== Decay AT03047p in Drosophila melanogaster ==

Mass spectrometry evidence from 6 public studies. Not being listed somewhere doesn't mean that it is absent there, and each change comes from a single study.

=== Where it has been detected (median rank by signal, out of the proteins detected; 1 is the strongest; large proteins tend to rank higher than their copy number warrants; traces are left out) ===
midgut | no. 590 of 1400 (3 studies, 520 to 770)
prepupa | no. 2300 of 6900 (1 study)
larva | no. 2300 of 5100 (2 studies, 1300 to 3200)

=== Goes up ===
dissected guts of adult male Drosophila melanogaster; P. entomophila infection (6 h) vs uninfected: 2.1x (n=5)
dissected guts of adult male Drosophila melanogaster; P. entomophila infection (16 h) vs uninfected: 2.4x (n=5)
dissected guts of adult female Drosophila melanogaster; P. entomophila infection (16 h) vs uninfected: 2.6x (n=5)

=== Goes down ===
fat body of third instar Drosophila melanogaster larvae; POLγ exonuclease-deficient mtDNA mutator vs tamas wild-type control: 3.9x (n=4)